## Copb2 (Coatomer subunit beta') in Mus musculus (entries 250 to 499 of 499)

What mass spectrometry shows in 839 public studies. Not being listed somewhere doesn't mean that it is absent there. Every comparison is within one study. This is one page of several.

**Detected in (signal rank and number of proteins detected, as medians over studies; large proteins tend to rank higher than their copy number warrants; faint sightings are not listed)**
- BMA3.1A7 cells: #1100 of 5500 (1 study)
- RAW264.7 cells (Mus musculus with Streptococcus suis): #790 of 2800 (1 study)
- femur: #1200 of 6200 (1 study)
- cortical cultures (Mus musculus with Human alphaherpesvirus 1): #970 of 4100 (1 study)
- synovial fluid: #670 of 2000 (1 study)
- astrocytes: #1300 of 6800 (2 studies)
- reticulocytes: #680 of 1900 (1 study)
- pre-B cells: #860 of 3000 (2 studies, 590 to 1100)
- saliva: #820 of 2700 (1 study)
- cornea: #500 of 1000 (2 studies, 390 to 610)
- C2C12 myoblasts: #660 of 1700 (1 study)
- intestinal crypt (Paneth cell-enriched): #500 of 1000 (1 study)
- retina: #1100 of 4500 (12 studies, middle half 870 to 1300)
- mammary tumor cells: #840 of 2800 (2 studies, 470 to 1200)
- EpH4 cells: #680 of 1800 (1 study)
- GT1-7 cells: #980 of 3700 (1 study)
- Hoxb8-derived neutrophils: #1000 of 3900 (1 study)
- primary hepatocytes: #1100 of 4900 (2 studies, 650 to 1600)
- cerebral cortex: #1200 of 5000 (13 studies, middle half 850 to 1400)
- KP-1 cells: #1000 of 3600 (1 study)
- marginal zone B cells: #1200 of 4900 (1 study)
- splenic marginal zone B cells: #1200 of 4900 (1 study)
- heart left ventricle: #1100 of 4200 (5 studies, 530 to 1300)
- quadriceps muscle: #940 of 3100 (3 studies, 690 to 1600)
- cultured hippocampal neurons: #1100 of 4400 (1 study)
- ileum (Mus musculus with Schistosoma mansoni): #570 of 1100 (1 study)
- hepatoma cells: #1600 of 8600 (1 study)
- fetal liver HSPCs: #1100 of 3800 (1 study)
- colon crypt stem cells: #700 of 1600 (1 study)
- hippocampal CA pyramidal cell layer: #1100 of 3800 (1 study)
- E0771 cells: #1400 of 6000 (1 study)
- bone marrow-derived macrophages (Mus musculus with Mycobacterium avium): #830 of 2100 (1 study)
- Hoxb8 progenitor cells: #1200 of 4800 (1 study)
- striatum: #1300 of 5400 (8 studies, middle half 1100 to 1800)
- hippocampal slice culture: #760 of 1800 (1 study)
- cortex: #1300 of 5400 (2 studies)
- cardiomyocytes: #1100 of 3900 (2 studies, 860 to 1400)
- Hepa 1-6 cells: #1400 of 6100 (2 studies, 1100 to 1800)
- frontal cortex: #1400 of 5400 (2 studies, 1300 to 1400)
- abscess interface (Mus musculus with Staphylococcus aureus): #860 of 2200 (1 study)
- splenic red pulp macrophages: #1500 of 6400 (1 study)
- cerebral microvessels: #890 of 2300 (1 study)
- aorta: #1100 of 3600 (5 studies, 940 to 1300)
- cerebellum: #1100 of 3600 (11 studies, middle half 920 to 1300)
- pancreatic cancer cells: #1600 of 7100 (1 study)
- brain: #1300 of 4700 (44 studies, middle half 930 to 1500)
- Pfa1 embryonic fibroblasts: #830 of 1900 (1 study)
- hypothalamus: #1500 of 6000 (7 studies, 1200 to 2100)
- kidney abscess (Mus musculus with Staphylococcus aureus): #880 of 2100 (1 study)
- kidney (Mus musculus with Mouse kidney parvovirus): #880 of 2100 (1 study)
- intestinal smooth muscle: #600 of 960 (1 study)
- LSK hematopoietic stem and progenitor cells: #760 of 1500 (1 study)
- heart: #1200 of 3800 (30 studies, middle half 920 to 1400)
- CT26 cells: #910 of 2100 (1 study)
- activated T cells: #950 of 2300 (1 study)
- dentate gyrus granule cell layer: #1200 of 3700 (1 study)
- monocytic MDSCs: #870 of 1900 (1 study)
- tendon: #1100 of 3000 (2 studies, 940 to 1300)
- aortic arch: #900 of 1900 (2 studies, 820 to 980)
- urine: #920 of 2000 (1 study)
- aortic root: #1000 of 2400 (1 study)
- hippocampus: #1400 of 4400 (39 studies, middle half 1100 to 1600)
- kidney tubules: #1700 of 6100 (2 studies, 1300 to 2000)
- flexor digitorum brevis muscle: #880 of 1700 (1 study)
- brainstem: #1600 of 5000 (2 studies, 930 to 2200)
- RIL-175 cells: #960 of 1900 (1 study)
- superior mesenteric artery: #1100 of 2400 (1 study)
- suprachiasmatic nucleus: #860 of 1500 (1 study)
- left ventricle: #1600 of 4800 (5 studies, 1400 to 1900)
- olfactory bulb: #1400 of 3600 (3 studies, 850 to 2400)
- muscle-tendon junction: #1400 of 3400 (1 study)
- liver-recruited macrophages: #1600 of 4600 (1 study)
- soleus muscle: #1600 of 4500 (6 studies, 940 to 2300)
- skeletal muscle: #1400 of 3700 (12 studies, middle half 1000 to 1600)
- corpus callosum: #1700 of 5100 (2 studies, 1400 to 2000)
- dentate gyrus: #1500 of 3800 (2 studies, 1300 to 1600)
- extensor digitorum longus muscle: #1400 of 3400 (2 studies, 980 to 1900)
- back skin dermis: #1100 of 1900 (1 study)
- cochlea: #880 of 1300 (1 study)
- kidney cortex: #1000 of 1700 (2 studies, 930 to 1100)
- cortical projection neurons: #970 of 1400 (1 study)
- ear dermis: #1100 of 2000 (1 study)
- spinal cord: #1500 of 3400 (4 studies, 900 to 1800)
- right ventricle: #1800 of 4900 (3 studies, 1000 to 1900)
- skeletal muscle fibers: #1200 of 1800 (1 study)
- nucleus accumbens: #2000 of 5400 (1 study)
- tibialis anterior muscle: #1300 of 2000 (3 studies, 1100 to 1300)
- blood plasma: #1400 of 2400 (1 study)
- cerebrospinal fluid: #1300 of 2000 (2 studies, 1100 to 1400)
- circle of Willis: #1800 of 4000 (1 study)
- medial prefrontal cortex: #1400 of 2400 (1 study)
- mixed forebrain culture: #1700 of 3300 (1 study)
- gastrocnemius muscle: #1800 of 3400 (5 studies, 1200 to 2100)
- heart infarct border zone: #1700 of 2900 (1 study)
- rectus femoris muscle: #1700 of 2700 (1 study)
- ventral tegmental area: #2100 of 3200 (1 study)
- mammary xenograft tumor (Homo sapiens with Mus musculus): #5400 of 8300 (1 study)

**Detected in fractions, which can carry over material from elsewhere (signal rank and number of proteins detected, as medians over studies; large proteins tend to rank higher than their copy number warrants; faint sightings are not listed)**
- primary myoblasts, cytoplasm: #96 of 3800 (1 study)
- COPI vesicles: #37 of 560 (1 study)
- embryonic fibroblasts, membranes: #180 of 3700 (1 study)
- brain endothelial cells, extracellular vesicles: #260 of 4900 (1 study)
- SCLC cells, extracellular vesicles: #190 of 2300 (1 study)
- J774 macrophages, light membranes: #280 of 3100 (1 study)
- macrophages, ribosomes: #190 of 1400 (1 study)
- neocortex, 80S ribosomes: #240 of 2200 (1 study)
- astrocytes, culture medium: #320 of 3400 (1 study)
- small intestinal epithelial cells, cytosol: #380 of 4900 (1 study)
- liver, extracellular vesicles: #200 of 1400 (1 study)
- embryonic fibroblasts, cytoplasm: #250 of 2000 (1 study)
- T-cell blasts, exosomes: #320 of 3100 (1 study)
- MH-S cells, extracellular vesicles: #380 of 4300 (1 study)
- bone marrow, cytoplasm: #510 of 7300 (1 study)
- liver, cytoplasm: #510 of 6600 (1 study)
- brain, nucleus: #350 of 3100 (1 study)
- T-cell blasts, T-cell immunological synaptosomes: #390 of 3300 (1 study)
- inferior colliculus, synaptosome-enriched P2 fraction: #480 of 4700 (1 study)
- pancreatic cancer cells, culture medium: #370 of 2800 (1 study)
- liver, post-nuclear supernatant: #430 of 3800 (1 study)
- bone marrow neutrophils, neutrophil extracellular traps: #480 of 4600 (1 study)
- MIN6 cells, culture medium: #240 of 1100 (1 study)
- heart, membranes: #520 of 4900 (1 study)
- cerebral cortex, cytosol: #680 of 8200 (1 study)
- hippocampus, cytosol: #670 of 7800 (1 study)
- bone marrow, membranes: #700 of 8500 (1 study)
- mesothelial cells, cytosol: #500 of 4200 (1 study)
- C2C12 cells, cytoplasm: #640 of 6900 (1 study)
- pancreas, soluble fraction: #500 of 4000 (1 study)
- embryonic stem cells, nuclear extract: #410 of 2700 (1 study)
- small intestine, extracellular vesicles: #240 of 900 (1 study)
- bone marrow neutrophils, neutrophil extracellular traps (Mus musculus with SFTS virus): #520 of 4200 (1 study)
- testis, 80S ribosomes: #310 of 1400 (1 study)
- lung, extracellular vesicles: #500 of 3600 (1 study)
- liver, extracellular matrix: #450 of 2800 (1 study)
- retina, membranes: #560 of 4200 (1 study)
- cancer-associated fibroblasts, culture medium: #510 of 3400 (1 study)
- embryonic stem cells, cytosol: #500 of 3300 (1 study)
- Engelbreth-Holm-Swarm sarcoma, extracellular matrix: #360 of 1600 (1 study)
- mesothelial cells, membranes: #690 of 6000 (1 study)
- neocortex, polysomes: #400 of 2000 (1 study)
- hepatic stellate cells, cytosol: #500 of 3100 (1 study)
- intestinal organoids, mitochondria: #470 of 2700 (1 study)
- retina outer nuclear layer, outer nuclear layer: #520 of 3200 (1 study)
- gastrocnemius muscle, soluble fraction: #610 of 4300 (1 study)
- brown adipocytes, mitochondria: #530 of 3200 (1 study)
- retina photoreceptor segments, photoreceptor segments: #520 of 3000 (1 study)
- heart left ventricle, soluble fraction: #610 of 3800 (1 study)
- bone marrow-derived dendritic cells, phagosomes: #470 of 2300 (1 study)
- small intestinal epithelial cells, membranes: #800 of 6400 (1 study)
- gonadal white adipocytes, culture medium: #870 of 6900 (1 study)
- brain, pericentric heterochromatin: #570 of 2800 (1 study)
- iKras PDAC cells, OOPS organic phase: #590 of 2800 (1 study)
- kidney, extracted fraction: #550 of 2300 (1 study)
- brain microvessels, microvascular fragments: #1100 of 9100 (1 study)
- tail tendon, soluble fraction: #600 of 2600 (1 study)
- brown adipose tissue, mitochondria: #790 of 4300 (1 study)
- cortical neurons, membranes: #560 of 2100 (1 study)
- cortical neuron soma, soma: #940 of 5800 (1 study)
- primary hepatocytes, culture medium: #710 of 2900 (1 study)
- E0771 LM2 cells, plasma membrane: #790 of 3300 (1 study)
- heart, decellularized extracellular matrix: #710 of 2600 (1 study)
- liver, membranes: #820 of 3500 (1 study)
- 9091 pancreatic cancer cells, culture medium: #750 of 2700 (1 study)
- cortical cultures, culture medium (Mus musculus with Human alphaherpesvirus 1): #750 of 2600 (1 study)
- hepatic stellate cells, membranes: #950 of 3900 (1 study)
- epiblast stem cells, chromatin: #980 of 4000 (1 study)
- frontal cortex, synaptosomes: #870 of 3000 (1 study)
- cerebral cortex, synaptosomes: #1300 of 6400 (2 studies, 1000 to 1500)
- pluripotent stem cells, chromatin: #1200 of 5600 (1 study)
- embryonic stem cells, nucleus: #1200 of 5400 (2 studies, 640 to 1800)
- hippocampus, synaptosomes: #1300 of 6400 (2 studies, 1200 to 1500)
- liver, nuclear extract: #1400 of 6500 (1 study)
- lung, nuclear extract: #1500 of 7400 (1 study)
- early differentiated embryonic stem cells, chromatin: #1200 of 4200 (1 study)
- stem cells, chromatin: #1200 of 4300 (1 study)
- cerebral cortex, synaptoneurosomes: #2100 of 8600 (1 study)
- C2C12 cells, nucleus: #1700 of 5800 (1 study)
- kidney, nuclear extract: #2100 of 7200 (1 study)

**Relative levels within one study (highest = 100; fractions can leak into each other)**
- right atrium 100, left atrium 98, right ventricle 70, left ventricle 42
- liver 100, kidney 64, brain 40
- thymus 100, spleen 70, lung 60, kidney 26
- cultured microglia 100, BV-2 cells 71, microglia 35
- liver 100, kidney 88, brain 45
- large intestine 100, stomach 77, gonadal adipose tissue 62, subcutaneous white adipose tissue 60, down to skeletal muscle 20
- paw skin 100, dorsal root ganglion 90, sciatic nerve 52, dorsal spinal cord 28
- fractions of neural stem cells: cytosol 100, whole 60, nucleus 22
- fractions of 4T1 cells: 2800 g pellet 100, large extracellular vesicles 88, small extracellular vesicles 63, blebbisomes 39, down to motile vesicles 33

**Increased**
- trametinib plus nintedanib (3 days) vs untreated [secreted proteins in concentrated culture supernatant of mouse 9091 pancreatic cancer cells]: 2× (n=3)
- trametinib plus nintedanib (7 days) vs untreated [secreted proteins in concentrated culture supernatant of mouse 9091 pancreatic cancer cells]: 2× (n=3)
- obese vs lean mice, ultracentrifugation-isolated AdEVs [adipocyte-derived extracellular vesicles from epididymal white adipose tissue of male C57BL/6J mice, isolated by ultracentrifugation]: 1.9× (n=4)
- angiotensin II infusion vs saline [aorta segments of adult male Apoe-/- mice]: 2.6× (n=48)
- 8 weeks high-fat diet vs 8 weeks regular chow [epididymal visceral white adipose tissue of mice]: 1.5× (n=5)
- day 4 neutrophils vs day 0 progenitors, control cells [neutrophils differentiated from mouse Hoxb8 cells for 4 days vs mouse Hoxb8 cell-derived progenitors, before differentiation]: 1.5× (n=3)
- differentiated enterocyte-like state (Wnt inhibition with IWP-2) vs crypt-like state (Wnt stimulation with CHIR99021) [mini-gut organoids grown from mouse Lgr5+ intestinal stem cells in Matrigel]: 1.7× (n=3)
- differentiated (Wnt inhibition, IWP-2) vs crypt-like (Wnt stimulation, CHIR99021) [mini-gut organoids grown in Matrigel from mouse Lgr5+ intestinal stem cells]: 1.7× (n=3)
- NRF1 knockout vs control [liver of adult C57BL/6 mice]: 2.6× (n=12)
- postnatal day 5 vs day 2 [oocytes isolated from mouse ovaries]: 1.5× (n=6)
- 24 h 2D culture of primary hepatocytes vs whole liver [primary hepatocytes isolated from liver of adult male C57BL/6NTac mice and 2D-cultured vs liver of adult male C57BL/6NTac mice]: 1.8× (n=8)
- Pkp2 conditional knockout vs control [right ventricle of mice]: 1.4× (n=5)

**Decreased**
- blastocyst vs full-grown oocyte [blastocysts from C57BL/6J female x PWK/PhJ male mice, cultured in vitro from 8-cell embryos vs full-grown oocytes of C57BL/6J female mice]: 1.7× (n=2)
- 4 weeks vs 1 week of age [brain of C57BL/6J mice]: 1.7× (n=9)
- wild-type C. rodentium-attached cells (6 dpi) vs uninfected [EpCAM+ colonic epithelial cells sorted from distal colon of C57BL/6 mice]: 1.5× (n=3)
- CYLD-deficient vs wild-type, day 4 of reprogramming [mouse embryonic fibroblasts and early iPSC colonies during reprogramming with Yamanaka factors]: 1.7× (n=3)
- Dmxl1 and Dmxl2 double knockout vs control sgRNA [conditioned Opti-MEM medium (secretome) of doxycycline-induced Cas9 mouse embryonic fibroblasts]: 2.9× (n=5)
- RAPIDASH eluate vs sucrose cushion pellet [ribosome-associated proteins enriched by RAPIDASH from mouse E14 embryonic stem cells vs ribosome-containing sucrose cushion pellet from mouse E14 embryonic stem cells]: 1.4× (n=3)
- LPS (6 h) vs untreated, in MARCKS knockout cells [immortalized mouse macrophages with CRISPR MARCKS knockout]: 1.7× (n=3)
- 4F mini-oocytes (day 21) vs in vivo fully grown oocytes [oocyte-like cells (mini-oocytes) induced in culture from mouse embryonic stem cells vs fully grown oocytes collected from ovaries of mice]: 1.8× (n=3)
- 8F mini-oocytes (day 21) vs in vivo fully grown oocytes [oocyte-like cells (mini-oocytes) induced in culture from mouse embryonic stem cells vs fully grown oocytes collected from ovaries of mice]: 1.6× (n=3)
- Maea conditional knockout vs wild type [sorted blood reticulocytes of mice]: 1.3× (n=3)
- 14-week-old vs 4-week-old females [sciatic nerve of C57BL/6J mice]: 1.7× (n=3)
- old vs young [back skin of mice]: 1.4× (n=4)

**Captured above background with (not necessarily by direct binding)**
- CD5-OST pull-down vs wild-type control pull-down, not stimulated [Strep-Tactin pull-downs from short-term expanded primary CD4+ T cells of mice]: 2.4× (n=3)
- CD5-OST pull-down vs wild-type control pull-down, anti-CD3 and anti-CD4 stimulation for 30 s [Strep-Tactin pull-downs from short-term expanded primary CD4+ T cells of mice]: 3.5× (n=3)
- CD5-OST pull-down vs wild-type control pull-down, anti-CD3 and anti-CD4 stimulation for 300 s [Strep-Tactin pull-downs from short-term expanded primary CD4+ T cells of mice]: 3.7× (n=3)
- CD5-OST pull-down vs wild-type control pull-down, pervanadate for 300 s [Strep-Tactin pull-downs from short-term expanded primary CD4+ T cells of mice]: 3.7× (n=3)
- CD3ζ-OST pull-down vs untagged control, both stimulated with N4 for 30 s [Strep-Tactin pull-downs from short-term expanded OT-I CD8+ T cells of mice]: 5.6× (n=3)
- anti-GR pull-down vs IgG pull-down, in wild-type cells [anti-GR ChIP pull-downs from mouse embryonic fibroblasts]: quantified only in wild-type GR (n=3)
- GST-Zfp697 pull-down vs GST alone [GST pull-downs from nuclear extracts of livers of adult male C57BL/6N mice]: quantified only in GST-Zfp697 (n=3)
- gamma1-COP-ultraID pull-down vs Ago2-ultraID pull-down, mock-treated [streptavidin pull-downs from mouse P19 cells expressing gamma1-COP-ultraID vs streptavidin pull-downs from mouse P19 cells expressing ultraID-Ago2]: 290× (n=3)
- gamma2-COP-ultraID pull-down vs Ago2-ultraID pull-down, mock-treated [streptavidin pull-downs from mouse P19 cells expressing gamma2-COP-ultraID vs streptavidin pull-downs from mouse P19 cells expressing ultraID-Ago2]: 220× (n=3)
- R3 peptide pull-down vs A3 control peptide pull-down [pull-downs with biotinylated peptides from sciatic nerve axoplasm of mice]: 16× (n=3)
- R4 peptide pull-down vs N4 control peptide pull-down [pull-downs with biotinylated peptides from sciatic nerve axoplasm of mice]: 12× (n=3)

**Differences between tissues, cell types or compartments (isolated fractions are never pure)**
- MoVes vs small EVs [extracellular vesicles from mouse 4T1 breast cancer cells]: 1.6× lower (n=3)
- MoVes vs large EVs [extracellular vesicles from mouse 4T1 breast cancer cells]: 2.8× lower (n=3)
- isolated brain endothelial cells vs full brain tissue [Mus musculus]: 1.7× higher (n=4)
- secretory progenitors and deep crypt secretory cells vs stem cells [Mus musculus]: 2.3× higher (n=3)
- dorsal spinal cord vs dorsal root ganglia [Mus musculus]: 3.2× lower (n=6)
- kidney vs brain [Mus musculus]: 1.6× higher (n=2)
- kidney vs brain [Mus musculus]: 1.9× higher (n=2)
- kidney vs liver, ZT4 [Mus musculus nuclear extract]: 1.8× lower (n=3)
- kidney vs liver, ZT7 [Mus musculus nuclear extract]: 1.8× lower (n=3)
- left atrium vs left ventricle [heart tissue of mice]: 2.4× higher (n=3)
- liver vs brain [Mus musculus]: 2.5× higher (n=2)
- liver vs brain [Mus musculus]: 2.2× higher (n=2)
- lung vs kidney [Mus musculus]: 2× higher (n=3)
- lung vs liver [Mus musculus membranes]: 7× higher (n=3)
- lung vs liver, ZT7 [Mus musculus nuclear extract]: 1.8× lower (n=3)
- nucleus vs whole cell input [mouse neural stem cells]: 2.7× lower (n=4)
- nucleus vs cytosol [mouse neural stem cells]: 4.5× lower (n=4)
- TIS vs parental cell lysate [Mus musculus T-cell blasts]: 1.6× higher (n=3)
- exosomes vs parental cell lysate [Mus musculus T-cell blasts]: 3.4× higher (n=3)
- TIS vs parental cell lysate [Mus musculus T-cell blasts]: 4.7× higher (n=3)

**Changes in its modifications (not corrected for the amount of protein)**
- S859 phosphorylation (O55029): HBSS starvation (1 h) vs fed DMEM, in ULK1-re-expressing cells [ULK1/ULK2 double knockout mouse embryonic fibroblasts]: 1.6× higher (n=5)
- S860 phosphorylation (O55029): chronic insulin vs untreated, both insulin-stimulated [mouse 3T3-L1 adipocytes differentiated in culture]: 1.8× lower (n=4)
- S860 phosphorylation (O55029): dexamethasone vs untreated, both unstimulated [mouse 3T3-L1 adipocytes differentiated in culture]: 1.8× lower (n=4)
- S860 phosphorylation (O55029): Ybx1 shRNA knockdown vs non-targeting shRNA [mouse Ba/F3 pro-B cells expressing JAK2 V617F]: 2.1× lower (n=4)
- S860 phosphorylation (O55029): quizartinib (24 h) vs untreated [mouse Ba/F3 cells expressing FLT3-ITD with the insertion in the juxtamembrane domain]: 1.7× lower (n=4)
- S860 phosphorylation (O55029): HBSS starvation (1 h) vs fed DMEM, in ULK1-re-expressing cells [ULK1/ULK2 double knockout mouse embryonic fibroblasts]: 1.5× higher (n=5)
- S860 phosphorylation (O55029): long-acting glucagon analogue vs vehicle, chow diet [liver of mice]: 4.2× lower (n=4)
- S860 phosphorylation (O55029): long-acting glucagon analogue vs vehicle, wild type on high-fat diet [liver of mice]: 3.5× lower (n=4)
- S860 phosphorylation (O55029): 32 °C vs 37 °C, both in 350 mOsm/l medium [quiescent primary lung fibroblasts from mice, grown to confluence in culture]: 1.5× higher (n=2)